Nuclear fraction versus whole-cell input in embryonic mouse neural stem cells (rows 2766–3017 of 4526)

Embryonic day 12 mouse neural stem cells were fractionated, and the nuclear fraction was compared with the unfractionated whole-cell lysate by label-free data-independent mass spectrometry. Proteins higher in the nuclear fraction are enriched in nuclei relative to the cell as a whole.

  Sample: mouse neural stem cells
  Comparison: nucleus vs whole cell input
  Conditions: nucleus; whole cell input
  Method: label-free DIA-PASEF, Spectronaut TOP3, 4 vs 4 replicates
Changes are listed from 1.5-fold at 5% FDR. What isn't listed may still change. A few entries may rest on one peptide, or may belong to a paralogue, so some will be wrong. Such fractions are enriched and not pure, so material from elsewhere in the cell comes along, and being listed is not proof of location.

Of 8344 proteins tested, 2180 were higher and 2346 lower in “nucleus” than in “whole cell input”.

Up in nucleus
gene	description	fold	consistent replicates
Ptprs	Receptor-type tyrosine-protein phosphatase S	2.1x	4/4
Mfsd2a	Sodium-dependent lysophosphatidylcholine symporter 1	2.1x	3/3
Chd1l	Chromodomain-helicase-DNA-binding protein 1-like	2.1x	4/4
Nup88	Nuclear pore complex protein Nup88	2.1x	4/4
Coa5	Cytochrome c oxidase assembly factor 5	2.1x	4/4
Trim28	Transcription intermediary factor 1-beta	2.1x	4/4
Qki	KH domain-containing RNA-binding protein QKI	2.1x	4/4
Guf1	Translation factor Guf1, mitochondrial	2.1x	4/4
Akna	Microtubule organization protein AKNA	2.1x	4/4
Znf467	Zinc finger protein 467	2.1x	4/4
Tctn1	Tectonic-1	2.1x	4/4
Ncor1	Nuclear receptor corepressor 1	2.1x	4/4
Prpf4	U4/U6 small nuclear ribonucleoprotein Prp4	2.1x	4/4
Leng8	Leukocyte receptor cluster member 8 homolog	2.1x	4/4
Smim15	Small integral membrane protein 15	2.1x	4/4
Sema6d	Semaphorin-6D	2.1x	4/4
Gli3	Transcriptional activator GLI3	2.1x	4/4
Nudt21	Cleavage and polyadenylation specificity factor subunit 5	2.1x	4/4
Otx1	Homeobox protein OTX1	2.1x	4/4
Ess2	Splicing factor ESS-2 homolog	2.1x	4/4
Zbtb3	Zinc finger and BTB domain-containing protein 3	2.1x	4/4
Tmem132c	Transmembrane protein 132C	2.1x	4/4
Crebbp	Histone lysine acetyltransferase CREBBP	2.1x	4/4
Zhx2	Zinc fingers and homeoboxes protein 2	2.1x	4/4
Csnk1g3	Casein kinase I isoform gamma-3	2.1x	4/4
Sema3a	Semaphorin-3A	2.1x	4/4
Cc2d1a	Coiled-coil and C2 domain-containing protein 1A	2.1x	4/4
Smtn	Smoothelin	2.1x	4/4
Card11	Caspase recruitment domain-containing protein 11	2.1x	2/2
Pcdh19	Protocadherin-19	2.1x	4/4
Khsrp	Far upstream element-binding protein 2	2.1x	4/4
Bok	Bcl-2-related ovarian killer protein	2.1x	4/4
Nkain1	Sodium/potassium-transporting ATPase subunit beta-1-interacting protein 1	2.1x	4/4
Rlim	E3 ubiquitin-protein ligase RLIM	2.1x	4/4
Ctnnbl1	Beta-catenin-like protein 1	2.1x	4/4
Atf6	Cyclic AMP-dependent transcription factor ATF-6 alpha	2.1x	3/3
Jrkl	Jerky protein homolog-like	2.1x	4/4
Nrde2	Nuclear exosome regulator NRDE2	2.1x	4/4
B9d2	B9 domain-containing protein 2	2.1x	4/4
Numb	Protein numb homolog	2.1x	4/4
Med20	Mediator of RNA polymerase II transcription subunit 20	2.1x	4/4
Ppm1d	Protein phosphatase 1D	2.1x	4/4
E2f3	Transcription factor E2F3	2.1x	4/4
Bmp1	Bone morphogenetic protein 1	2.1x	3/3
Stk10	Serine/threonine-protein kinase 10	2.1x	4/4
Sgpl1	Sphingosine-1-phosphate lyase 1	2.1x	4/4
Abcf3	ATP-binding cassette sub-family F member 3	2.1x	4/4
Ints7	Integrator complex subunit 7	2.1x	4/4
Cenpo	Centromere protein O	2.1x	4/4
Elavl4	ELAV-like protein 4	2.1x	4/4
Meis2	Homeobox protein Meis2	2.1x	4/4
Sptan1	Spectrin alpha chain, non-erythrocytic 1	2.1x	4/4
Mcat	Malonyl-CoA-acyl carrier protein transacylase, mitochondrial	2.1x	4/4
Acad11	Acyl-CoA dehydrogenase family member 11	2.1x	4/4
Gulp1	PTB domain-containing engulfment adapter protein 1	2.1x	4/4
Fbxo45	F-box/SPRY domain-containing protein 1	2.1x	4/4
Slc35f2	Solute carrier family 35 member F2	2.1x	2/2
Cemip2	Cell surface hyaluronidase	2.1x	4/4
Itsn2	Intersectin-2	2.1x	4/4
Actl6b	Actin-like protein 6B	2.1x	4/4
Fh	Fumarate hydratase, mitochondrial	2.1x	4/4
Taf1c	TATA box-binding protein-associated factor RNA polymerase I subunit C	2.1x	4/4
Grtp1	Growth hormone-regulated TBC protein 1	2.1x	4/4
Gli2	Zinc finger protein GLI2	2.1x	4/4
Supt7l	STAGA complex 65 subunit gamma	2.1x	4/4
Ccpg1	Cell cycle progression protein 1	2.1x	2/2
Taf5l	TAF5-like RNA polymerase II p300/CBP-associated factor-associated factor 65 kDa subunit 5L	2.1x	4/4
Eri2	ERI1 exoribonuclease 2	2.1x	2/2
Med13l	Mediator of RNA polymerase II transcription subunit 13-like	2.1x	4/4
Ints9	Integrator complex subunit 9	2.1x	4/4
Brwd1	Bromodomain and WD repeat-containing protein 1	2.1x	4/4
Dpy30	Protein dpy-30 homolog	2.1x	4/4
Znf568	Zinc finger protein 568	2.1x	4/4
Ugt8	2-hydroxyacylsphingosine 1-beta-galactosyltransferase	2.1x	3/3
Frg1	Protein FRG1	2.1x	4/4
Capn5	Calpain-5	2.1x	4/4
Efr3b	Protein EFR3 homolog B	2.1x	4/4
Nup155	Nuclear pore complex protein Nup155	2.1x	4/4
Plcb2	1-phosphatidylinositol 4,5-bisphosphate phosphodiesterase beta-2	2.1x	4/4
Tcf7l1	Transcription factor 7-like 1	2.1x	4/4
Palb2	Partner and localizer of BRCA2	2.1x	4/4
Scamp4	Secretory carrier-associated membrane protein 4	2.1x	4/4
B3galt6	Beta-1,3-galactosyltransferase 6	2.1x	4/4
Pgap1	GPI inositol-deacylase	2.1x	4/4
Cir1	Corepressor interacting with RBPJ 1	2.1x	4/4
Gna14	Guanine nucleotide-binding protein subunit alpha-14	2.1x	2/2
Wwp1	NEDD4-like E3 ubiquitin-protein ligase WWP1	2.1x	4/4
Cit	Citron Rho-interacting kinase	2.1x	4/4
Znf410	Zinc finger protein 410	2.1x	4/4
Msantd2	Myb/SANT-like DNA-binding domain-containing protein 2	2.1x	4/4
Yju2	Splicing factor YJU2	2.1x	4/4
Tmem205	Transmembrane protein 205	2.1x	4/4
Nsa2	Ribosome biogenesis protein NSA2 homolog	2.1x	4/4
Asph	Aspartyl/asparaginyl beta-hydroxylase	2.1x	4/4
Zbtb20	Zinc finger and BTB domain-containing protein 20	2.1x	4/4
Snx9	Sorting nexin-9	2.1x	4/4
Med1	Mediator of RNA polymerase II transcription subunit 1	2.1x	4/4
Xrn2	5'-3' exoribonuclease 2	2.1x	4/4
Ythdc1	YTH domain-containing protein 1	2x	4/4
Axl	Tyrosine-protein kinase receptor UFO	2x	3/3
Flrt3	Leucine-rich repeat transmembrane protein FLRT3	2x	4/4
Zhx3	Zinc fingers and homeoboxes protein 3	2x	4/4
Tpst2	Protein-tyrosine sulfotransferase 2	2x	4/4
Astn2	Astrotactin-2	2x	2/2
Tmem41b	Transmembrane protein 41B	2x	3/3
Pmf1	Polyamine-modulated factor 1	2x	4/4
Ldb1	LIM domain-binding protein 1	2x	4/4
Fnbp4	Formin-binding protein 4	2x	4/4
Adgrl2	Adhesion G protein-coupled receptor L2	2x	4/4
Tub	Tubby protein	2x	4/4
Ttf2	Transcription termination factor 2	2x	4/4
Rprd1a	Regulation of nuclear pre-mRNA domain-containing protein 1A	2x	4/4
Myo1b	Unconventional myosin-Ib	2x	4/4
Mus81	Structure-specific endonuclease subunit MUS81	2x	4/4
H6pd	GDH/6PGL endoplasmic bifunctional protein	2x	2/2
Lrp1b	Low-density lipoprotein receptor-related protein 1B	2x	4/4
Tmem17	Transmembrane protein 17	2x	3/3
Steep1	STING ER exit protein	2x	4/4
Cadm2	Cell adhesion molecule 2	2x	4/4
Ccnc	Cyclin-C	2x	4/4
Yaf2	YY1-associated factor 2	2x	4/4
Mtg1	Mitochondrial ribosome-associated GTPase 1	2x	4/4
E2f7	Transcription factor E2F7	2x	4/4
Ints15	Integrator complex subunit 15	2x	4/4
Znf316	Zinc finger protein 316	2x	4/4
Celsr1	Cadherin EGF LAG seven-pass G-type receptor 1	2x	4/4

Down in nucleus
gene	protein name	fold	consistent replicates
Trappc5	Trafficking protein particle complex subunit 5	2.4x	4/4
Rpl36	Large ribosomal subunit protein eL36	2.4x	4/4
Stk11	Serine/threonine-protein kinase STK11	2.4x	3/3
Gcc2	GRIP and coiled-coil domain-containing protein 2	2.4x	4/4
Nap1l1	Nucleosome assembly protein 1-like 1	2.4x	4/4
Aip	AH receptor-interacting protein	2.4x	4/4
Golph3l	Golgi phosphoprotein 3-like	2.4x	4/4
Kifap3	Kinesin-associated protein 3	2.4x	4/4
Ak1	Adenylate kinase isoenzyme 1	2.4x	3/3
Etf1	Eukaryotic peptide chain release factor subunit 1	2.4x	4/4
Sbno2	Protein strawberry notch homolog 2	2.4x	4/4
Stub1	E3 ubiquitin-protein ligase CHIP	2.4x	4/4
Tcaf2	TRPM8 channel-associated factor 2	2.4x	4/4
Elp2	Elongator complex protein 2	2.4x	4/4
Arpc1a	Actin-related protein 2/3 complex subunit 1A	2.4x	4/4
Tnfaip8l1	Tumor necrosis factor alpha-induced protein 8-like protein 1	2.4x	4/4
Traf6	TNF receptor-associated factor 6	2.4x	4/4
Tle3	Transducin-like enhancer protein 3	2.4x	4/4
Naa15	N-alpha-acetyltransferase 15, NatA auxiliary subunit	2.4x	4/4
Ric8b	Chaperone Ric-8B	2.4x	3/3
Tnfaip8	Tumor necrosis factor alpha-induced protein 8	2.4x	4/4
Mex3c	RNA-binding E3 ubiquitin-protein ligase MEX3C	2.4x	4/4
Kif21b	Kinesin-like protein KIF21B	2.4x	4/4
Xylb	Xylulose kinase	2.4x	3/3
Stxbp6	Syntaxin-binding protein 6	2.4x	3/3
Kars1	Lysine--tRNA ligase	2.4x	4/4
Mob3b	MOB kinase activator 3B	2.4x	2/2
Tbc1d8b	TBC1 domain family member 8B	2.4x	4/4
Tex13c1	Testis-expressed protein 13C-1	2.4x	2/2
Rabgef1	Rab5 GDP/GTP exchange factor	2.4x	4/4
Stk38	Serine/threonine-protein kinase 38	2.4x	4/4
Pomp	Proteasome maturation protein	2.4x	2/2
Ivns1abp	Influenza virus NS1A-binding protein homolog	2.4x	4/4
Cdk5	Cyclin-dependent kinase 5	2.4x	4/4
Rnaseh2a	Ribonuclease H2 subunit A	2.4x	4/4
Rpl18	Large ribosomal subunit protein eL18	2.4x	4/4
Asf1b	Histone chaperone ASF1B	2.4x	4/4
Rpl10a	Large ribosomal subunit protein uL1	2.4x	4/4
Rpl6	Large ribosomal subunit protein eL6	2.4x	4/4
Snf8	Vacuolar-sorting protein SNF8	2.4x	4/4
Klc4	Kinesin light chain 4	2.4x	4/4
Rpl4	Large ribosomal subunit protein uL4	2.4x	4/4
Sgsm1	Small G protein signaling modulator 1	2.4x	2/2
Q3TTL0	Uncharacterized protein C3orf38 homolog	2.4x	4/4
Strip1	Striatin-interacting protein 1	2.4x	4/4
Gspt2	Eukaryotic peptide chain release factor GTP-binding subunit ERF3B	2.4x	4/4
Nfkbib	NF-kappa-B inhibitor beta	2.4x	3/3
Sirt2	NAD-dependent protein deacetylase sirtuin-2	2.4x	4/4
Vars1	Valine--tRNA ligase	2.4x	4/4
Dus3l	tRNA-dihydrouridine(47) synthase [NAD(P)(+)]-like	2.4x	4/4
Tnrc6b	Trinucleotide repeat-containing gene 6B protein	2.4x	4/4
Tradd	Tumor necrosis factor receptor type 1-associated DEATH domain protein	2.4x	2/2
Usp8	Ubiquitin carboxyl-terminal hydrolase 8	2.4x	4/4
Ppp6r3	Serine/threonine-protein phosphatase 6 regulatory subunit 3	2.4x	4/4
Mrpl42	Large ribosomal subunit protein mL42	2.4x	3/3
Inppl1	Phosphatidylinositol 3,4,5-trisphosphate 5-phosphatase 2	2.4x	4/4
Farsa	Phenylalanine--tRNA ligase alpha subunit	2.4x	4/4
Rps6	Small ribosomal subunit protein eS6	2.4x	4/4
Usp28	Ubiquitin carboxyl-terminal hydrolase 28	2.4x	4/4
Elp1	Elongator complex protein 1	2.4x	4/4
Sh3gl1	Endophilin-A2	2.4x	4/4
Zc3hav1l	Zinc finger CCCH-type antiviral protein 1-like	2.4x	4/4
G3bp1	Ras GTPase-activating protein-binding protein 1	2.4x	4/4
Rem2	GTP-binding protein REM 2	2.4x	2/2
Secisbp2l	Selenocysteine insertion sequence-binding protein 2-like	2.4x	3/3
Gins2	DNA replication complex GINS protein PSF2	2.4x	4/4
Prdx5	Peroxiredoxin-5, mitochondrial	2.4x	4/4
Atxn2	Ataxin-2	2.4x	4/4
Copg2	Coatomer subunit gamma-2	2.4x	4/4
Prkab1	5'-AMP-activated protein kinase subunit beta-1	2.4x	4/4
Smcr8	Guanine nucleotide exchange protein SMCR8	2.4x	4/4
Prmt1	Protein arginine N-methyltransferase 1	2.3x	4/4
Fkbpl	FK506-binding protein-like	2.3x	3/3
Csrp2	Cysteine and glycine-rich protein 2	2.3x	4/4
Grb2	Growth factor receptor-bound protein 2	2.3x	4/4
Nav1	Neuron navigator 1	2.3x	4/4
Ap3d1	AP-3 complex subunit delta-1	2.3x	4/4
Rab27a	Ras-related protein Rab-27A	2.3x	4/4
Nhlrc2	NHL repeat-containing protein 2	2.3x	2/2
Bad	Bcl2-associated agonist of cell death	2.3x	3/3
Kgd4	Alpha-ketoglutarate dehydrogenase component 4	2.3x	4/4
Mfsd1	Lysosomal dipeptide transporter MFSD1	2.3x	4/4
Vps18	Vacuolar protein sorting-associated protein 18 homolog	2.3x	4/4
Smug1	Single-strand selective monofunctional uracil DNA glycosylase	2.3x	3/3
Braf	Serine/threonine-protein kinase B-raf	2.3x	2/2
Tsr1	Pre-rRNA-processing protein TSR1 homolog	2.3x	4/4
Ap1b1	AP-1 complex subunit beta-1	2.3x	4/4
Tsen34	tRNA-splicing endonuclease subunit Sen34	2.3x	4/4
Ubr5	E3 ubiquitin-protein ligase UBR5	2.3x	4/4
Chchd3	MICOS complex subunit Mic19	2.3x	4/4
Vipas39	Spermatogenesis-defective protein 39 homolog	2.3x	4/4
Strn4	Striatin-4	2.3x	4/4
Rplp0	Large ribosomal subunit protein uL10	2.3x	4/4
Rpl23	Large ribosomal subunit protein uL14	2.3x	4/4
Ythdf3	YTH domain-containing family protein 3	2.3x	4/4
Prkag1	5'-AMP-activated protein kinase subunit gamma-1	2.3x	4/4
Hbs1l	HBS1-like protein	2.3x	4/4
Gsn	Gelsolin	2.3x	4/4
Lyplal1	Lysophospholipase-like protein 1	2.3x	3/3
Prkra	Interferon-inducible double-stranded RNA-dependent protein kinase activator A	2.3x	4/4
Dnajb1	DnaJ homolog subfamily B member 1	2.3x	4/4
Trappc2	Trafficking protein particle complex subunit 2	2.3x	4/4
Ncoa1	Nuclear receptor coactivator 1	2.3x	4/4
Sbds	Ribosome maturation protein SBDS	2.3x	4/4
Gprasp3	G protein-coupled receptor associated sorting protein 3	2.3x	4/4
Mettl13	eEF1A lysine and N-terminal methyltransferase	2.3x	4/4
Ankrd27	Ankyrin repeat domain-containing protein 27	2.3x	3/3
Twf1	Twinfilin-1	2.3x	4/4
Ccdc186	Coiled-coil domain-containing protein 186	2.3x	3/3
Hlcs	Biotin--protein ligase	2.3x	2/2
Ly6e	Lymphocyte antigen 6E	2.3x	2/2
Zfyve1	Zinc finger FYVE domain-containing protein 1	2.3x	4/4
Usp25	Ubiquitin carboxyl-terminal hydrolase 25	2.3x	3/3
Necap1	Adaptin ear-binding coat-associated protein 1	2.3x	4/4
Rpl5	Large ribosomal subunit protein uL18	2.3x	4/4
Spc24	Kinetochore protein Spc24	2.3x	4/4
Maged1	Melanoma-associated antigen D1	2.3x	4/4
Fgd4	FYVE, RhoGEF and PH domain-containing protein 4	2.3x	4/4
Hdac7	Histone deacetylase 7	2.3x	4/4
Rab3gap1	Rab3 GTPase-activating protein catalytic subunit	2.3x	3/3
Unc119b	Protein unc-119 homolog B	2.3x	4/4
Sorbs3	Vinexin	2.3x	4/4
Aven	Cell death regulator Aven	2.3x	4/4
Ap5z1	AP-5 complex subunit zeta-1	2.3x	3/3
Mob4	MOB-like protein phocein	2.3x	4/4
Gid8	Glucose-induced degradation protein 8 homolog	2.3x	4/4